## TBC1 domain family, member 15 (Tbc1d15), Rattus norvegicus [F7EZ89]

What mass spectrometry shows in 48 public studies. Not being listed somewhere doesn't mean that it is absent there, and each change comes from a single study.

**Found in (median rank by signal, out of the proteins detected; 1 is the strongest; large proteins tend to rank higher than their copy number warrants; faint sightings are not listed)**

• RCS cells [rank 460 of 3400 (1 study)]
• spermatids [rank 860 of 4200 (1 study)]
• heart primordium [rank 1200 of 7200 (1 study)]
• spermatocytes [rank 960 of 4300 (1 study)]
• INS-1 cells [rank 1100 of 5000 (1 study)]
• astrocytes [rank 1000 of 3700 (1 study)]
• primitive heart tube [rank 1500 of 7100 (1 study)]
• oligodendrocyte precursor cells [rank 1100 of 3400 (1 study)]
• INS-1E cells [rank 1600 of 6300 (2 studies, 1300 to 1900)]
• cultured neuronal cells [rank 1600 of 6300 (1 study)]
• NR8383 cells [rank 1600 of 6000 (1 study)]
• Sertoli cells [rank 1400 of 4400 (1 study)]
• testis [rank 1500 of 4400 (2 studies)]
• cardiac fibroblasts [rank 1400 of 2800 (1 study)]
• PC12 cells [rank 1600 of 3700 (2 studies, 1400 to 1800)]
• neurointermediate lobe of pituitary [rank 2200 of 7400 (2 studies, 1800 to 2700)]
• hippocampus [rank 2500 of 8000 (3 studies, 2000 to 2900)]
• submandibular gland [rank 2000 of 4700 (1 study)]
• bone marrow mesenchymal stromal cells [rank 2500 of 7300 (1 study)]
• lung [rank 2600 of 7600 (2 studies, 2100 to 3100)]
• thymus [rank 1900 of 3800 (1 study)]
• ovary [rank 1600 of 2400 (1 study)]
• R28 cells [rank 2200 of 4200 (1 study)]
• liver [rank 2100 of 3700 (7 studies, 720 to 2500)]
• right atrium [rank 2600 of 5700 (1 study)]
• trigeminal ganglion [rank 2400 of 4800 (1 study)]
• left atrium [rank 2700 of 5600 (1 study)]
• kidney [rank 3100 of 7300 (3 studies, 2600 to 3200)]
• prostate [rank 2300 of 3900 (1 study)]
• cardiomyocytes [rank 2500 of 4000 (3 studies, 1600 to 2700)]
• heart [rank 3300 of 6500 (2 studies, 2800 to 3800)]
• left ventricle [rank 3000 of 5400 (1 study)]
• right ventricle [rank 3100 of 5300 (1 study)]
• cerebellum molecular layer [rank 3000 of 5100 (1 study)]
• spinal cord [rank 3600 of 6700 (2 studies, 3300 to 4000)]
• nucleus accumbens [rank 3500 of 5900 (2 studies, 2700 to 4300)]
• cerebellar white matter [rank 3300 of 4900 (1 study)]
• frontal cortex [rank 3600 of 5800 (2 studies, 3300 to 4000)]

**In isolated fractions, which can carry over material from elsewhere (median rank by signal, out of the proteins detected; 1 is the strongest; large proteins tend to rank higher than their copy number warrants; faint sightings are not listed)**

• L6 myoblasts, membranes [rank 960 of 6200 (1 study)]
• INS-1E cells, cytoplasm [rank 1000 of 6800 (1 study)]

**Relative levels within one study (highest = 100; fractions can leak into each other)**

• testis 100, lung 58, kidney 32, skeletal muscle 20
• fractions of INS-1E cells: cytoplasm 100, whole 37, nucleus 5, membranes 3

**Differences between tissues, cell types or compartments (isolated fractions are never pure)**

• cytoplasm vs total lysate — Rattus norvegicus INS-1E cells — 2x higher (n=3)
• membrane fraction vs total lysate — Rattus norvegicus INS-1E cells — 13x lower (n=3)
• nucleus vs total lysate — Rattus norvegicus INS-1E cells — 7.4x lower (n=3)
• lung vs kidney — Rattus norvegicus — 1.6x higher (n=4)
• testis vs kidney — Rattus norvegicus — 3.3x higher (n=4)